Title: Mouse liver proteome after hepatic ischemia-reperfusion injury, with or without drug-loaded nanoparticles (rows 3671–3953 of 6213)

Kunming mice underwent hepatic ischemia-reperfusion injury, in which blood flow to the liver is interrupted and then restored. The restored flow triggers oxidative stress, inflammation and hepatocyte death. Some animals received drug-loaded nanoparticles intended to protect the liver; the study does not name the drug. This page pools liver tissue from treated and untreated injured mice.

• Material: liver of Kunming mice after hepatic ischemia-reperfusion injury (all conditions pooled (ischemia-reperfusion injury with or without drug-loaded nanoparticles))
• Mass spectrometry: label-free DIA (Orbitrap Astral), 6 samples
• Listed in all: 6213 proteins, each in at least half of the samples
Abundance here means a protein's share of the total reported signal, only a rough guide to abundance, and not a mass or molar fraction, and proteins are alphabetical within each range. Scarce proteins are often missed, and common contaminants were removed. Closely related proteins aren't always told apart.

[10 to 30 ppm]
Abi1 (Abl interactor 1) [Q8CBW3]; Acap2 (Arf-GAP with coiled-coil, ANK repeat and PH domain-containing protein 2) [Q6ZQK5]; Actr10 (Actin-related protein 10) [Q9QZB7]; Adam10 (Disintegrin and metalloproteinase domain-containing protein 10) [O35598]; Adpgk (ADP-dependent glucokinase) [Q8VDL4]; Akr1b7 (Aldo-keto reductase family 1 member B7) [P21300]; Alox5ap (Arachidonate 5-lipoxygenase-activating protein) [P30355]; Amdhd2 (N-acetylglucosamine-6-phosphate deacetylase) [Q8JZV7]; Ankrd17 (Ankyrin repeat domain-containing protein 17) [Q99NH0]; Apbb1ip (Amyloid beta A4 precursor protein-binding family B member 1-interacting protein) [Q8R5A3]; Armc10 (Armadillo repeat-containing protein 10) [Q9D0L7]; Arpin (Arpin) [Q9D0A3]; Arrb2 (Beta-arrestin-2) [Q91YI4]; Arvcf (Splicing regulator ARVCF) [P98203]; Atp7b (Copper-transporting ATPase 2) [Q64446]; B4galnt1 (Beta-1,4 N-acetylgalactosaminyltransferase 1) [Q09200]; Baz1b (Tyrosine-protein kinase BAZ1B) [Q9Z277]; Birc6 (Dual E2 ubiquitin-conjugating enzyme/E3 ubiquitin-protein ligase BIRC6) [O88738]; Bloc1s4 (Biogenesis of lysosome-related organelles complex 1 subunit 4) [Q8VED2]; Bpnt2 (Golgi-resident adenosine 3',5'-bisphosphate 3'-phosphatase) [Q80V26]; C1qc (Complement C1q subcomponent subunit C) [Q02105]; Carm1 (Histone-arginine methyltransferase CARM1) [Q9WVG6]; Cars2 (Probable cysteine--tRNA ligase, mitochondrial) [Q8BYM8]; Ccdc134 (Coiled-coil domain-containing protein 134) [Q8C7V8]; Ccdc6 (Coiled-coil domain-containing protein 6) [D3YZP9]; Cd74 (H-2 class II histocompatibility antigen gamma chain) [P04441]; Cd93 (Complement component C1q receptor) [O89103]; Cdc123 (Translation initiation factor eIF2 assembly protein) [Q8CII2]; Cdh1 (Cadherin-1) [P09803].
Cdkn2aip (CDKN2A-interacting protein) [Q8BI72]; Cdkn2c (Cyclin-dependent kinase 4 inhibitor C) [Q60772]; Cebpb (CCAAT/enhancer-binding protein beta) [P28033]; Cemip2 (Cell surface hyaluronidase) [Q5FWI3]; Cfp (Properdin) [P11680]; Chac2 (Putative glutathione-specific gamma-glutamylcyclotransferase 2) [Q9CQG1]; Chmp6 (Charged multivesicular body protein 6) [P0C0A3]; Ciao3 (Cytosolic iron-sulfur assembly component 3) [Q7TMW6]; Clec2d (C-type lectin domain family 2 member D) [Q91V08]; Cmc4 (Cx9C motif-containing protein 4) [Q61908]; Cog3 (Conserved oligomeric Golgi complex subunit 3) [Q8CI04]; Cog5 (Conserved oligomeric Golgi complex subunit 5) [Q8C0L8]; Cog8 (Conserved oligomeric Golgi complex subunit 8) [Q9JJA2]; Cops7b (COP9 signalosome complex subunit 7b) [Q8BV13]; Cox18 (Cytochrome c oxidase assembly protein COX18, mitochondrial) [Q8VC74]; Cox19 (Cytochrome c oxidase assembly protein COX19) [Q8K0C8]; Cpsf2 (Cleavage and polyadenylation specificity factor subunit 2) [O35218]; Crym (Ketimine reductase mu-crystallin) [O54983]; Csnk1d (Casein kinase I isoform delta) [Q9DC28]; Csnk1g3 (Casein kinase I isoform gamma-3) [Q8C4X2]; Csnk2a2 (Casein kinase II subunit alpha') [O54833]; Csrp2 (Cysteine and glycine-rich protein 2) [P97314]; Ctps2 (CTP synthase 2) [P70303]; Ctsg (Cathepsin G) [P28293]; Cul4b (Cullin-4B) [A2A432]; Cybc1 (Cytochrome b-245 chaperone 1) [Q3TYS2]; Cygb (Cytoglobin) [Q9CX80]; Cyp2c38 (Cytochrome P450 2C38) [P56655]; Cyp39a1 (24-hydroxycholesterol 7-alpha-hydroxylase) [Q9JKJ9].
Cyp4f3 (Cytochrome P450 4F3) [Q99N16]; D3Ertd751e (UPF0462 protein C4orf33 homolog) [Q8BGN2]; Daam1 (Disheveled-associated activator of morphogenesis 1) [Q8BPM0]; Dab2 (Disabled homolog 2) [P98078]; Dars2 (Aspartate--tRNA ligase, mitochondrial) [Q8BIP0]; Dctn4 (Dynactin subunit 4) [Q8CBY8]; Ddx18 (ATP-dependent RNA helicase DDX18) [Q8K363]; Degs1 (Sphingolipid delta(4)-desaturase DES1) [O09005]; Dennd4c (DENN domain-containing protein 4C) [A6H8H2]; Dipk2a (Divergent protein kinase domain 2A) [Q3USZ8]; Dnajc10 (DnaJ homolog subfamily C member 10) [Q9DC23]; Dnase2 (Deoxyribonuclease-2-alpha) [P56542]; Dohh (Deoxyhypusine hydroxylase) [Q99LN9]; Dolpp1 (Dolichyldiphosphatase 1) [Q9JMF7]; Dus2 (tRNA-dihydrouridine(20) synthase [NAD(P)+]-like) [Q9D7B1]; Dut (Deoxyuridine 5'-triphosphate nucleotidohydrolase) [Q9CQ43]; Eepd1 (Endonuclease/exonuclease/phosphatase family domain-containing protein 1) [Q3TGW2]; Eif4e2 (Eukaryotic translation initiation factor 4E type 2) [Q8BMB3]; Entpd1 (Ectonucleoside triphosphate diphosphohydrolase 1) [P55772]; Exoc5 (Exocyst complex component 5) [Q3TPX4]; Exosc6 (Exosome complex component MTR3) [Q8BTW3]; Fadd (FAS-associated death domain protein) [Q61160]; Fam114a1 (Protein Noxp20) [Q9D281]; Fcgr4 (Low affinity immunoglobulin gamma Fc region receptor III-A) [A0A0B4J1G0]; Fkbp9 (Peptidyl-prolyl cis-trans isomerase FKBP9) [Q9Z247]; Fmr1 (Fragile X messenger ribonucleoprotein 1) [P35922]; Focad (Focadhesin) [A2AKG8]; Foxred1 (FAD-dependent oxidoreductase domain-containing protein 1) [Q3TQB2]; Fxr2 (RNA-binding protein FXR2) [Q9WVR4].
Gatad2a (Transcriptional repressor p66 alpha) [Q8CHY6]; Get4 (Golgi to ER traffic protein 4 homolog) [Q9D1H7]; Gid8 (Glucose-induced degradation protein 8 homolog) [Q9D7M1]; Gm12250 (Interferon-gamma-inducible GTPase 10) [Q0GUM3]; Gmpr2 (GMP reductase 2) [Q99L27]; Gosr1 (Golgi SNAP receptor complex member 1) [O88630]; Gripap1 (GRIP1-associated protein 1) [Q8VD04]; Grsf1 (G-rich sequence factor 1) [Q8C5Q4]; Grwd1 (Glutamate-rich WD repeat-containing protein 1) [Q810D6]; Gtpbp4 (GTP-binding protein 4) [Q99ME9]; H1-2 (Histone H1.2) [P15864]; Hdac2 (Histone deacetylase 2) [P70288]; Hexim1 (Protein HEXIM1) [Q8R409]; Hscb (Iron-sulfur cluster co-chaperone protein HscB) [Q8K3A0]; Ifi202 (Interferon-activable protein 202) [Q9R002]; Ifit1 (Antiviral innate immune response effector IFIT1) [Q64282]; Il1r1 (Interleukin-1 receptor type 1) [P13504]; Insig2 (Insulin-induced gene 2 protein) [Q91WG1]; Ints11 (Integrator complex subunit 11) [Q9CWS4]; Irf2bp2 (Interferon regulatory factor 2-binding protein 2) [E9Q1P8]; Itfg1 (T-cell immunomodulatory protein) [Q99KW9]; Itm2b (Integral membrane protein 2B) [O89051]; Ivns1abp (Influenza virus NS1A-binding protein homolog) [Q920Q8]; Kcmf1 (E3 ubiquitin-protein ligase KCMF1) [Q80UY2]; Kiaa2013 (Uncharacterized protein KIAA2013) [Q91X21]; Klc2 (Kinesin light chain 2) [O88448]; Kpna4 (Importin subunit alpha-3) [O35343]; Kpna6 (Importin subunit alpha-7) [O35345]; Krt7 (Keratin, type II cytoskeletal 7) [Q9DCV7].
Lcp2 (Lymphocyte cytosolic protein 2) [Q60787]; Lemd3 (Inner nuclear membrane protein Man1) [Q9WU40]; Llgl2 (LLGL scribble cell polarity complex component 2) [Q3TJ91]; Lmf2 (Lipase maturation factor 2) [Q8C3X8]; Map4k5 (Mitogen-activated protein kinase kinase kinase kinase 5) [Q8BPM2]; Map7d1 (MAP7 domain-containing protein 1) [A2AJI0]; Mapkapk2 (MAP kinase-activated protein kinase 2) [P49138]; Mcam (Cell surface glycoprotein MUC18) [Q8R2Y2]; Mcrip1 (Mapk-regulated corepressor-interacting protein 1) [Q3UGS4]; Mettl13 (eEF1A lysine and N-terminal methyltransferase) [Q91YR5]; Mfap1a/Mfap1b (Microfibrillar-associated protein 1A) [C0HKD8]; Mff (Mitochondrial fission factor) [Q6PCP5]; Mindy3 (Ubiquitin carboxyl-terminal hydrolase MINDY-3) [Q9CV28]; Mlx (Max-like protein X) [O08609]; Mlxipl (Carbohydrate-responsive element-binding protein) [Q99MZ3]; Mmrn1 (Multimerin-1) [B2RPV6]; Mrpl3 (Large ribosomal subunit protein uL3m) [Q99N95]; Mrpl48 (Large ribosomal subunit protein mL48) [Q8JZS9]; Mrps18b (Small ribosomal subunit protein mS40) [Q99N84]; Mrps21 (Small ribosomal subunit protein bS21m) [P58059]; Mrps24 (Small ribosomal subunit protein uS3m) [Q9CQV5]; Mrps25 (Small ribosomal subunit protein mS25) [Q9D125]; Mrps33 (Small ribosomal subunit protein mS33) [Q9D2R8]; Mrps35 (Small ribosomal subunit protein mS35) [Q8BJZ4]; Msrb1 (Methionine-R-sulfoxide reductase B1) [Q9JLC3]; Mtfmt (Methionyl-tRNA formyltransferase, mitochondrial) [Q9D799]; Mtpap (Poly(A) RNA polymerase, mitochondrial) [Q9D0D3]; Myd88 (Myeloid differentiation primary response protein MyD88) [P22366]; Myorg (Myogenesis-regulating glycosidase) [Q69ZQ1].
Nars2 (Asparaginyl-tRNA synthetase) [Q8BGV0]; Nat10 (RNA cytidine acetyltransferase) [Q8K224]; Ncald (Neurocalcin-delta) [Q91X97]; Ncoa5 (Nuclear receptor coactivator 5) [Q91W39]; Ndufaf6 (NADH dehydrogenase (ubiquinone) complex I, assembly factor 6) [A2AIL4]; Neu1 (Sialidase-1) [O35657]; Ngdn (Neuroguidin) [Q9DB96]; Ngly1 (Peptide-N(4)-(N-acetyl-beta-glucosaminyl)asparagine amidase) [Q9JI78]; Nmnat3 (Nicotinamide/nicotinic acid mononucleotide adenylyltransferase 3) [Q99JR6]; Nmt2 (Glycylpeptide N-tetradecanoyltransferase 2) [O70311]; Nt5dc1 (5'-nucleotidase domain-containing protein 1) [Q8C5P5]; Nucb2 (Nucleobindin-2) [P81117]; Nup214 (Nuclear pore complex protein Nup214) [Q80U93]; Nup35 (Nucleoporin NUP35) [Q8R4R6]; Osgepl1 (tRNA N6-adenosine threonylcarbamoyltransferase, mitochondrial) [Q6PEB4]; P4ha1 (Prolyl 4-hydroxylase subunit alpha-1) [Q60715]; Pakap (PALM2-AKAP2 fusion protein) [O54931]; Papola (Poly(A) polymerase alpha) [Q61183]; Pard3 (Partitioning defective 3 homolog) [Q99NH2]; Pde3b (cGMP-inhibited 3',5'-cyclic phosphodiesterase 3B) [Q61409]; Pecam1 (Platelet endothelial cell adhesion molecule) [Q08481]; Pelp1 (Proline-, glutamic acid- and leucine-rich protein 1) [Q9DBD5]; Pex12 (Peroxisome assembly protein 12) [Q8VC48]; Pex13 (Peroxisomal membrane protein PEX13) [Q9D0K1]; Pgm2l1 (Glucose 1,6-bisphosphate synthase) [Q8CAA7]; Pi4k2a (Phosphatidylinositol 4-kinase type 2-alpha) [Q2TBE6]; Pip4k2b (Phosphatidylinositol 5-phosphate 4-kinase type-2 beta) [Q80XI4]; Pip5k1c (Phosphatidylinositol 4-phosphate 5-kinase type-1 gamma) [O70161]; Plekho2 (Pleckstrin homology domain-containing family O member 2) [Q8K124].
Poglut1 (Protein O-glucosyltransferase 1) [Q8BYB9]; Polr2c (DNA-directed RNA polymerase II subunit RPB3) [P97760]; Polr2l (DNA-directed RNA polymerases I, II, and III subunit RPABC5) [P62876]; Ppie (Peptidyl-prolyl cis-trans isomerase E) [Q9QZH3]; Ppih (Peptidyl-prolyl cis-trans isomerase H) [Q9D868]; Ppme1 (Protein phosphatase methylesterase 1) [Q8BVQ5]; Ppp1r11 (E3 ubiquitin-protein ligase PPP1R11) [Q8K1L5]; Ppp1r12c (Protein phosphatase 1 regulatory subunit 12C) [Q3UMT1]; Ppp1r8 (Nuclear inhibitor of protein phosphatase 1) [Q8R3G1]; Prkaa1 (5'-AMP-activated protein kinase catalytic subunit alpha-1) [Q5EG47]; Prmt5 (Protein arginine N-methyltransferase 5) [Q8CIG8]; Prox1 (Prospero homeobox protein 1) [P48437]; Prpf4 (U4/U6 small nuclear ribonucleoprotein Prp4) [Q9DAW6]; Ptk2 (Focal adhesion kinase 1) [P34152]; Pwp1 (Periodic tryptophan protein 1 homolog) [Q99LL5]; Pycard (Apoptosis-associated speck-like protein containing a CARD) [Q9EPB4]; Q9D7E4 (UPF0449 protein C19orf25 homolog); Rab3gap1 (Rab3 GTPase-activating protein catalytic subunit) [Q80UJ7]; Rab4b (Ras-related protein Rab-4B) [Q91ZR1]; Rabepk (Rab9 effector protein with kelch motifs) [Q8VCH5]; Rabl6 (Rab-like protein 6) [Q5U3K5]; Rad21 (Double-strand-break repair protein rad21 homolog) [Q61550]; Rae1 (mRNA export factor) [Q8C570]; Ranbp10 (Ran-binding protein 10) [Q6VN19]; Rbm27 (RNA-binding protein 27) [Q5SFM8]; Rbm4 (RNA-binding protein 4) [Q8C7Q4]; Retreg3 (Reticulophagy regulator 3) [Q9CQV4]; Ric8a (Chaperone Ric-8A) [Q3TIR3]; Rmnd5a (E3 ubiquitin-protein ligase RMND5A) [Q80YQ8].
Rpap1 (RNA polymerase II-associated protein 1) [Q80TE0]; Rpp30 (Ribonuclease P protein subunit p30) [O88796]; Rptor (Regulatory-associated protein of mTOR) [Q8K4Q0]; Rufy3 (Protein RUFY3) [Q9D394]; Rwdd4 (RWD domain-containing protein 4) [Q9CPR1]; Safb2 (Scaffold attachment factor B2) [Q80YR5]; Sbf1 (Myotubularin-related protein 5) [Q6ZPE2]; Sc5d (Lathosterol oxidase) [O88822]; Scrib (Protein scribble homolog) [Q80U72]; Sdf4 (45 kDa calcium-binding protein) [Q61112]; Selenof (Selenoprotein F) [Q9ERR7]; Selenos (Selenoprotein S) [Q9BCZ4]; Septin10 (Septin-10) [Q8C650]; Serpina3g (Serine protease inhibitor A3G) [Q5I2A0]; Serpind1 (Heparin cofactor 2) [P49182]; Serpinf1 (Pigment epithelium-derived factor) [P97298]; Sfxn3 (Sideroflexin-3) [Q91V61]; Sgpp1 (Sphingosine-1-phosphate phosphatase 1) [Q9JI99]; Sil1 (Nucleotide exchange factor SIL1) [Q9EPK6]; Slc2a9 (Solute carrier family 2, facilitated glucose transporter member 9) [Q3T9X0]; Slc35c1 (GDP-fucose transporter 1) [Q8BLX4]; Slc39a7 (Zinc transporter SLC39A7) [Q31125]; Slc66a2 (Solute carrier family 66 member 2) [Q80XM9]; Smarcb1 (SWI/SNF-related matrix-associated actin-dependent regulator of chromatin subfamily B member 1) [Q9Z0H3]; Smpdl3a (Cyclic GMP-AMP phosphodiesterase SMPDL3A) [P70158]; Smyd5 (Protein-lysine N-trimethyltransferase SMYD5) [Q3TYX3]; Snap47 (Synaptosomal-associated protein 47) [Q8R570]; Snx18 (Sorting nexin-18) [Q91ZR2]; Spart (Spartin) [Q8R1X6].
Spast (Spastin) [Q9QYY8]; Sphk2 (Sphingosine kinase 2) [Q9JIA7]; Sptlc1 (Serine palmitoyltransferase 1) [O35704]; Sqstm1 (Sequestosome-1) [Q64337]; Srbd1 (S1 RNA-binding domain-containing protein 1) [Q497V5]; Src (Proto-oncogene tyrosine-protein kinase Src) [P05480]; Stat6 (Signal transducer and transcription activator 6) [P52633]; Stk3 (Serine/threonine-protein kinase 3) [Q9JI10]; Stk38 (Serine/threonine-protein kinase 38) [Q91VJ4]; Strn (Striatin) [O55106]; Stx17 (Syntaxin-17) [Q9D0I4]; Susd2 (Sushi domain-containing protein 2) [Q9DBX3]; Svil (Supervillin) [Q8K4L3]; Synrg (Synergin gamma) [Q5SV85]; Tbl1x (F-box-like/WD repeat-containing protein TBL1X) [Q9QXE7]; Tcf25 (Ribosome quality control complex subunit TCF25) [Q8R3L2]; Tex2 (Testis-expressed protein 2) [Q6ZPJ0]; Tgfbi (Transforming growth factor-beta-induced protein ig-h3) [P82198]; Thyn1 (Thymocyte nuclear protein 1) [Q91YJ3]; Tmed1 (Transmembrane emp24 domain-containing protein 1) [Q3V009]; Tmem106b (Transmembrane protein 106B) [Q80X71]; Tmem177 (Transmembrane protein 177) [Q8BPE4]; Tmem70 (Transmembrane protein 70, mitochondrial) [Q921N7]; Tmem9b (Transmembrane protein 9B) [Q9JJR8]; Tmx4 (Thioredoxin-related transmembrane protein 4) [Q8C0L0]; Tns3 (Tensin-3) [Q5SSZ5]; Tpm2 (Tropomyosin beta chain) [P58774]; Trmt10c (tRNA methyltransferase 10 homolog C) [Q3UFY8]; Tsr1 (Pre-rRNA-processing protein TSR1 homolog) [Q5SWD9].
Tssc4 (U5 small nuclear ribonucleoprotein TSSC4) [Q9JHE7]; Ttc1 (Tetratricopeptide repeat protein 1) [Q91Z38]; Txndc9 (Thioredoxin domain-containing protein 9) [Q9CQ79]; Ube2e3 (Ubiquitin-conjugating enzyme E2 E3) [P52483]; Ubqln4 (Ubiquilin-4) [Q99NB8]; Ubxn7 (UBX domain-containing protein 7) [Q6P5G6]; Uvrag (UV radiation resistance-associated protein) [Q8K245]; Vrk3 (Serine/threonine-protein kinase VRK3) [Q8K3G5]; Vti1b (Vesicle transport through interaction with t-SNAREs homolog 1B) [O88384]; Wdfy1 (WD repeat and FYVE domain-containing protein 1) [E9Q4P1]; Wdr11 (WD repeat-containing protein 11) [Q8K1X1]; Wdr77 (Methylosome protein WDR77) [Q99J09]; Wdr91 (WD repeat-containing protein 91) [Q7TMQ7]; Xpo4 (Exportin-4) [Q9ESJ0]; Yes1 (Tyrosine-protein kinase Yes) [Q04736]; Ylpm1 (YLP motif-containing protein 1) [Q9R0I7]; Zc3h11a (Zinc finger CCCH domain-containing protein 11A) [Q6NZF1]; Zcchc8 (Zinc finger CCHC domain-containing protein 8) [Q9CYA6]; Zfand2b (AN1-type zinc finger protein 2B) [Q91X58]; Zmat2 (Zinc finger matrin-type protein 2) [Q9CPW7]; Znf622 (Cytoplasmic 60S subunit biogenesis factor ZNF622) [Q91VY9]; Znrd2 (Protein ZNRD2) [P56873].